Title: Proteins in nasal secretions from adults without sinus disease [1-277 of 1389]

Nasal secretions were absorbed onto small filter paper strips placed in both nostrils of adults without chronic rhinosinusitis, then extracted, digested and analysed by label-free mass spectrometry. These samples were collected as healthy controls for a study of chronic rhinosinusitis with and without nasal polyps. Nasal fluid mixes glandular and epithelial secretions with proteins that leak from blood plasma across the mucosa.

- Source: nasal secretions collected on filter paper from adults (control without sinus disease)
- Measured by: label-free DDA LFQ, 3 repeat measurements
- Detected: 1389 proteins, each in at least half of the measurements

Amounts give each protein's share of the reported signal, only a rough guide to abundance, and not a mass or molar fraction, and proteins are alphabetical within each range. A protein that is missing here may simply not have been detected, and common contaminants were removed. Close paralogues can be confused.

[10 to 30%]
- ALB, Albumin [P02768]

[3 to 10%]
- IGHA1, Immunoglobulin heavy constant alpha 1 [P01876]
- TF, Serotransferrin [P02787]

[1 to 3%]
- A2M, Alpha-2-macroglobulin [P01023]
- ACTG1, Actin, cytoplasmic 2 [P63261]
- APOA1, Apolipoprotein A-I [P02647]
- C3, Complement C3 [P01024]
- HBA1, Hemoglobin subunit alpha [P69905]
- HBB, Hemoglobin subunit beta [P68871]
- HP, Haptoglobin [P00738]
- IGHG1 [A0A087WV47]
- IGLC3/IGLC2, Immunoglobulin lambda constant 3 [P0DOY3]
- IGLL5/IGLC1, Immunoglobulin lambda-like polypeptide 5 [B9A064]
- LTF, Lactotransferrin [P02788]
- PIGR, Polymeric immunoglobulin receptor [P01833]
- PRB3, Basic salivary proline-rich protein 3 [Q04118]
- S100A6, Protein S100-A6 [P06703]
- SERPINA1, Alpha-1-antitrypsin [P01009]

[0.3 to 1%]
- ALDH1A1, Aldehyde dehydrogenase 1A1 [P00352]
- ALDH3A1, Aldehyde dehydrogenase, dimeric NADP-preferring [P30838]
- ALDOA, Fructose-bisphosphate aldolase A [P04075]
- APOA2, Apolipoprotein A-II [P02652]
- AZGP1, Zinc-alpha-2-glycoprotein [P25311]
- B2M, Beta-2-microglobulin [P61769]
- C4A, Complement C4-A [P0C0L4]
- CFB, Complement factor B [P00751]
- ENO1, Alpha-enolase [P06733]
- FGA, Fibrinogen alpha chain [P02671]
- FGB, Fibrinogen beta chain [P02675]
- FGG, Fibrinogen gamma chain [P02679]
- GC, Vitamin D-binding protein [P02774]
- GSN, Gelsolin [P06396]
- HPX, Hemopexin [P02790]
- HSPB1, Heat shock protein beta-1 [P04792]
- IGHA2, Immunoglobulin heavy constant alpha 2 [P01877]
- IGHG2, Immunoglobulin heavy constant gamma 2 [P01859]
- IGHG3 [A0A087WXL8]
- IGHG4, Immunoglobulin heavy constant gamma 4 [P01861]
- IGHM [A0A087X2C0]
- IGKC, Immunoglobulin kappa constant [P01834]
- JCHAIN, Immunoglobulin J chain [P01591]
- KRT8, Keratin, type II cytoskeletal 8 [P05787]
- PRDX1, Peroxiredoxin-1 [Q06830]
- S100A8, Protein S100-A8 [P05109]
- S100A9, Protein S100-A9 [P06702]
- SLPI, Antileukoproteinase [P03973]
- TALDO1, Transaldolase [P37837]
- TMSB4X, Thymosin beta-4 [P62328]
- TPI1, Triosephosphate isomerase [P60174]

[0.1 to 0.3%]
- ACTN4, Alpha-actinin-4 [O43707]
- ADH1C/ADH1B/ADH1A, Alcohol dehydrogenase 1C [P00326]
- AHSG, Alpha-2-HS-glycoprotein [P02765]
- AKR1C1, Aldo-keto reductase family 1 member C1 [Q04828]
- ALOX15, Polyunsaturated fatty acid lipoxygenase ALOX15 [P16050]
- ARHGDIB, Rho GDP-dissociation inhibitor 2 [P52566]
- BPIFB1, BPI fold-containing family B member 1 [Q8TDL5]
- CAP1, Adenylyl cyclase-associated protein 1 [Q01518]
- CFL1, Cofilin-1 [P23528]
- CP, Ceruloplasmin [P00450]
- DEFA3/DEFA1, Neutrophil defensin 3 [P59666]
- DMBT1, Scavenger receptor cysteine-rich domain-containing protein DMBT1 [Q9UGM3]
- EEF1A1P5/EEF1A1, Putative elongation factor 1-alpha-like 3 [Q5VTE0]
- ELANE, Neutrophil elastase [P08246]
- FABP5, Fatty acid-binding protein 5 [Q01469]
- FCGBP, IgGFc-binding protein [Q9Y6R7]
- FN1, Fibronectin [P02751]
- GAPDH, Glyceraldehyde-3-phosphate dehydrogenase [P04406]
- GPI, Glucose-6-phosphate isomerase [P06744]
- GSTA2, Glutathione S-transferase A2 [P09210]
- GSTP1, Glutathione S-transferase P [P09211]
- H2BC9/H2BC18/H2BC13/…, Histone H2B type 1-H [Q93079]
- H4C1, Histone H4 [P62805]
- HBD, Hemoglobin subunit delta [P02042]
- HSP90AB1, Heat shock protein HSP 90-beta [P08238]
- HSPA1A, Heat shock 70 kDa protein 1A [V9GZ37]
- HSPA8, Heat shock cognate 71 kDa protein [P11142]
- IGKV2D-29, Immunoglobulin kappa variable 2D-29 [A0A075B6S2]
- IGKV3-20, Immunoglobulin kappa variable 3-20 [P01619]
- IGLL5 [A0A087WYR4]
- IGLV3-21, Immunoglobulin lambda variable 3-21 [P80748]
- ITIH2, Inter-alpha-trypsin inhibitor heavy chain H2 [P19823]
- ITIH4, Inter-alpha-trypsin inhibitor heavy chain H4 [Q14624]
- KNG1, Kininogen-1 [P01042]
- KRT19, Keratin, type I cytoskeletal 19 [P08727]
- LCN2, Neutrophil gelatinase-associated lipocalin [P80188]
- LCP1, Plastin-2 [P13796]
- LGALS3BP, Galectin-3-binding protein [Q08380]
- LYZ, Lysozyme C [P61626]
- MPO, Myeloperoxidase [P05164]
- MSN, Moesin [P26038]
- MUC5AC, Mucin-5AC [P98088]
- ORM1, Alpha-1-acid glycoprotein 1 [P02763]
- PFN1, Profilin-1 [P07737]
- PGD, 6-phosphogluconate dehydrogenase, decarboxylating [P52209]
- PGK1, Phosphoglycerate kinase 1 [P00558]
- PKM, Pyruvate kinase PKM [P14618]
- PRB4, Basic salivary proline-rich protein 4 [P10163]
- S100A11, Protein S100-A11 [P31949]
- S100A2, Protein S100-A2 [P29034]
- S100A4, Protein S100-A4 [P26447]
- S100P, Protein S100-P [P25815]
- SERPINA3, Alpha-1-antichymotrypsin [P01011]
- SERPINB1, Leukocyte elastase inhibitor [P30740]
- SERPINC1, Antithrombin-III [P01008]
- SERPING1, Plasma protease C1 inhibitor [P05155]
- SFN, 14-3-3 protein sigma [P31947]
- TKT, Transketolase [P29401]
- TXN, Thioredoxin [P10599]
- UBB, Ubiquitin-60S ribosomal protein L40 [B4DV12]
- VIM, Vimentin [P08670]
- VTN, Vitronectin [P04004]
- YWHAE, 14-3-3 protein epsilon [P62258]
- YWHAZ, 14-3-3 protein zeta/delta [P63104]

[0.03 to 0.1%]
- A1BG, Alpha-1B-glycoprotein [P04217]
- ADH7, All-trans-retinol dehydrogenase [NAD(+)] ADH7 [P40394]
- AGT, Angiotensinogen [P01019]
- AKR1A1, Aldo-keto reductase family 1 member A1 [P14550]
- AKR1B10, Aldo-keto reductase family 1 member B10 [O60218]
- AMBP, Protein AMBP [P02760]
- ANXA1, Annexin A1 [P04083]
- APOA4, Apolipoprotein A-IV [P06727]
- APOB, Apolipoprotein B-100 [P04114]
- APOD, Apolipoprotein D [P05090]
- APOH, Beta-2-glycoprotein 1 [P02749]
- ASS1, Argininosuccinate synthase [P00966]
- BASP1, Brain acid soluble protein 1 [P80723]
- BPIFA1, BPI fold-containing family A member 1 [Q9NP55]
- BPIFB2, BPI fold-containing family B member 2 [Q8N4F0]
- C4BPA, C4b-binding protein alpha chain [P04003]
- CALM2, Calmodulin [E7EMB3]
- CALR, Calreticulin [P27797]
- CAMP, Cathelicidin antimicrobial peptide [P49913]
- CAPS, Calcyphosin [Q13938]
- CAT, Catalase [P04040]
- CFH, Complement factor H [P08603]
- CLIC1, Chloride intracellular channel protein 1 [O00299]
- CLU, Clusterin [P10909]
- CORO1A, Coronin-1A [P31146]
- COTL1, Coactosin-like protein [Q14019]
- CRISP3, Cysteine-rich secretory protein 3 [P54108]
- CSTB, Cystatin-B [P04080]
- CTSD, Cathepsin D [P07339]
- EEF1G, Elongation factor 1-gamma [P26641]
- EEF2, Elongation factor 2 [P13639]
- EZR, Ezrin [P15311]
- FBP1, Fructose-1,6-bisphosphatase 1 [P09467]
- FLNA, Filamin-A [P21333]
- GDI2, Rab GDP dissociation inhibitor beta [P50395]
- GSR, Glutathione reductase, mitochondrial [P00390]
- GSTO1, Glutathione S-transferase omega-1 [P78417]
- HNRNPA2B1, Heterogeneous nuclear ribonucleoproteins A2/B1 [P22626]
- HSP90AA1, Heat shock protein HSP 90-alpha [P07900]
- HSPA5, Endoplasmic reticulum chaperone BiP [P11021]
- IDH1, Isocitrate dehydrogenase [NADP] cytoplasmic [O75874]
- IGHM, Immunoglobulin heavy constant mu [P01871]
- IGHV3-72, Immunoglobulin heavy variable 3-72 [A0A0B4J1Y9]
- IGKV1D-33, Immunoglobulin kappa variable 1D-33 [P01593]
- IGKV4-1, Immunoglobulin kappa variable 4-1 [P06312]
- IGLV1-47, Immunoglobulin lambda variable 1-47 [P01700]
- IGLV1-51, Immunoglobulin lambda variable 1-51 [P01701]
- IGLV3-19, Immunoglobulin lambda variable 3-19 [P01714]
- IGLV4-69, Immunoglobulin lambda variable 4-69 [A0A075B6H9]
- ITIH1, Inter-alpha-trypsin inhibitor heavy chain H1 [P19827]
- KLKB1, Plasma kallikrein [P03952]
- KRT7, Keratin, type II cytoskeletal 7 [P08729]
- LDHA, L-lactate dehydrogenase A chain [P00338]
- LDHB, L-lactate dehydrogenase B chain [P07195]
- LEG1, Protein LEG1 homolog [Q6P5S2]
- LGALS3, Galectin-3 [P17931]
- LGALS7, Galectin-7 [P47929]
- LRG1, Leucine-rich alpha-2-glycoprotein [P02750]
- LTA4H, Leukotriene A-4 hydrolase [P09960]
- MDH1, Malate dehydrogenase, cytoplasmic [P40925]
- MMP9, Matrix metalloproteinase-9 [P14780]
- MUC5B, Mucin-5B [Q9HC84]
- MUC7, Mucin-7 [Q8TAX7]
- MYH9, Myosin-9 [P35579]
- MYL6, Myosin light polypeptide 6 [P60660]
- NME2, Nucleoside diphosphate kinase B [P22392]
- NPM1, Nucleophosmin [P06748]
- P4HB, Protein disulfide-isomerase [P07237]
- PARK7, Parkinson disease protein 7 [Q99497]
- PDIA3, Protein disulfide-isomerase A3 [P30101]
- PEBP1, Phosphatidylethanolamine-binding protein 1 [P30086]
- PGAM1, Phosphoglycerate mutase 1 [P18669]
- PGLS, 6-phosphogluconolactonase [O95336]
- PI3, Elafin [P19957]
- PLG, Plasminogen [P00747]
- PPIA, Peptidyl-prolyl cis-trans isomerase A [P62937]
- PRDX2, Peroxiredoxin-2 [P32119]
- PRDX5, Peroxiredoxin-5, mitochondrial [P30044]
- PRR4, Proline-rich protein 4 [Q16378]
- RAD23B, UV excision repair protein RAD23 homolog B [P54727]
- RHOA, Transforming protein RhoA [P61586]
- S100A12, Protein S100-A12 [P80511]
- SCGB1D2, Secretoglobin family 1D member 2 [O95969]
- SELENBP1, Methanethiol oxidase [Q13228]
- SERPINF2, Alpha-2-antiplasmin [P08697]
- SOD1, Superoxide dismutase [Cu-Zn] [P00441]
- TAGLN2, Transgelin-2 [P37802]
- TCN1, Transcobalamin-1 [P20061]
- TFF3, Trefoil factor 3 [Q07654]
- TLN1, Talin-1 [Q9Y490]
- TPM3, Tropomyosin alpha-3 chain [P06753]
- TPT1, Translationally-controlled tumor protein [P13693]
- TTR, Transthyretin [P02766]
- TUBA1A/TUBA1C/TUBA3E/…, Tubulin alpha-1A chain [Q71U36]
- TUBB4B/TUBB4A/TUBB3, Tubulin beta-4B chain [P68371]
- UBA1, Ubiquitin-like modifier-activating enzyme 1 [P22314]
- VCL, Vinculin [P18206]
- VCP, Transitional endoplasmic reticulum ATPase [P55072]
- WARS1, Tryptophan--tRNA ligase, cytoplasmic [P23381]
- WFDC2, WAP four-disulfide core domain protein 2 [Q14508]
- YWHAB, 14-3-3 protein beta/alpha [P31946]
- YWHAG, 14-3-3 protein gamma [P61981]
- ZG16B, Pancreatic adenocarcinoma up-regulated factor [Q96DA0]

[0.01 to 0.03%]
- AGR2, Anterior gradient protein 2 homolog [O95994]
- AHCY, Adenosylhomocysteinase [P23526]
- AHNAK, Neuroblast differentiation-associated protein AHNAK [Q09666]
- AKR1C2, Aldo-keto reductase family 1 member C2 [P52895]
- APOE, Apolipoprotein E [P02649]
- AZU1, Azurocidin [P20160]
- C5, Complement C5 [P01031]
- CA1, Carbonic anhydrase 1 [P00915]
- CAPG, Macrophage-capping protein [P40121]
- CAPZB, F-actin-capping protein subunit beta [P47756]
- CBR1, Carbonyl reductase [NADPH] 1 [P16152]
- CDC42, Cell division control protein 42 homolog [P60953]
- CFI, Complement factor I [P05156]
- CNDP2, Cytosolic non-specific dipeptidase [Q96KP4]
- CTSB, Cathepsin B [P07858]
- CTSG, Cathepsin G [P08311]
- EFHD2, EF-hand domain-containing protein D2 [Q96C19]
- F2, Prothrombin [P00734]
- FKBP15, FK506-binding protein 15 [Q5T1M5]
- GLOD4, Glyoxalase domain-containing protein 4 [Q9HC38]
- GLUL, Glutamine synthetase [P15104]
- H3-7/H3-5, Histone H3-7 [Q5TEC6]
- HNRNPA1/HNRNPA1L2, Heterogeneous nuclear ribonucleoprotein A1 [P09651]
- HRG, Histidine-rich glycoprotein [P04196]
- HSPA4, Heat shock 70 kDa protein 4 [P34932]
- IGHV3-23, Immunoglobulin heavy variable 3-23 [P01764]
- IGHV3-33, Immunoglobulin heavy variable 3-33 [P01772]
- IGKV1-5, Immunoglobulin kappa variable 1-5 [P01602]
- IGLC7, Immunoglobulin lambda constant 7 [A0M8Q6]
- IGLV3-10, Immunoglobulin lambda variable 3-10 [A0A075B6K4]
- IGLV3-27, Immunoglobulin lambda variable 3-27 [P01718]
- IQGAP1, Ras GTPase-activating-like protein IQGAP1 [P46940]
- KRT18, Keratin, type I cytoskeletal 18 [P05783]
- LAP3, Cytosol aminopeptidase [P28838]
- LASP1, LIM and SH3 domain protein 1 [Q14847]
- MDH2, Malate dehydrogenase, mitochondrial [P40926]
- NAMPT, Nicotinamide phosphoribosyltransferase [P43490]
- NHERF1, Na(+)/H(+) exchange regulatory cofactor NHE-RF1 [O14745]
- NPEPPS, Puromycin-sensitive aminopeptidase [P55786]
- NUCB1, Nucleobindin-1 [Q02818]
- NUCB2, Nucleobindin-2 [P80303]
- PDXK, Pyridoxal kinase [O00764]
- PSAP, Prosaposin [P07602]
- PSMA7, Proteasome subunit alpha type-7 [O14818]
- PYGL, Glycogen phosphorylase, liver form [P06737]
- RAB11B/RAB11A, Ras-related protein Rab-11B [Q15907]
- RAB1A, Ras-related protein Rab-1A [P62820]
- RAN, GTP-binding nuclear protein Ran [P62826]
- SCGB1A1, Uteroglobin [P11684]
- SCIN, Scinderin [Q9Y6U3]
- SERPIND1, Heparin cofactor 2 [P05546]
- SERPINF1, Pigment epithelium-derived factor [P36955]
- SH3BGRL, Adapter SH3BGRL [O75368]
- SH3BGRL3, SH3 domain-binding glutamic acid-rich-like protein 3 [Q9H299]
- STXBP5, Syntaxin-binding protein 5 [Q5T5C0]
- TIMP1, Metalloproteinase inhibitor 1 [P01033]
- TPPP3, Tubulin polymerization-promoting protein family member 3 [Q9BW30]
- TYMP, Thymidine phosphorylase [P19971]
- UGP2, UTP--glucose-1-phosphate uridylyltransferase [Q16851]
- WDR1, WD repeat-containing protein 1 [O75083]
- WDR87, WD repeat-containing protein 87 [Q6ZQQ6]

Plasma proteins such as albumin, transferrin, haptoglobin and alpha-1-antitrypsin rank highest, alongside secretory immunity components: IgA heavy chain, J chain, polymeric immunoglobulin receptor, lactotransferrin and antileukoproteinase. Hemoglobin subunits near the top point to a little blood on some strips, which is common with mucosal sampling. Epithelial enzymes such as ALDH3A1 and ALDH1A1, plus basic proline-rich proteins, reflect the airway lining and its glands. Values are each protein's share of total measured intensity, not absolute amounts. The three replicates are technical repeats of material from five individuals, not independent samples.